## pes-8 (Patterned Expression Site) in Caenorhabditis elegans

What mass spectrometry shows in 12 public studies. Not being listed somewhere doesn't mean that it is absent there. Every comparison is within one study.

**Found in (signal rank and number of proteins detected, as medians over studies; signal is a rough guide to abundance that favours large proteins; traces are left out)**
young adult [#2200 of 5400 (1 study)]
whole organism [#2400 of 4500 (3 studies, 2100 to 2700)]
whole body [#2700 of 5100 (3 studies, 2400 to 3100)]
whole animal [#2900 of 5500 (2 studies, 2400 to 3400)]

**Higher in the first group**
day 6 vs day 0, wild type [insoluble protein aggregates from Caenorhabditis elegans]: 2.5× (n=3)
day 5 vs day 1 of adulthood, wild type [whole adult C. elegans worms]: 1.7× (n=4)
day 15 vs day 1 of adulthood, wild type [whole adult C. elegans worms]: 2× (n=4)
ptl-1(ok621) knockout vs wild type [whole adult Caenorhabditis elegans worms at day 2]: 1.6× (n=3)
200 µg/mL silica nanoparticles vs water mock control [whole 4-day-old adult Caenorhabditis elegans EG1285 unc-47p::GFP GABAergic reporter worms]: 3× (n=6)

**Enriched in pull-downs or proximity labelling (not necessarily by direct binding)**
SUTU-7::TurboID pull-down vs rab-3 promoter TurboID control pull-down [streptavidin pull-downs from whole-worm lysates of Caenorhabditis elegans]: quantified only in SUTU-7 TurboID (n=3)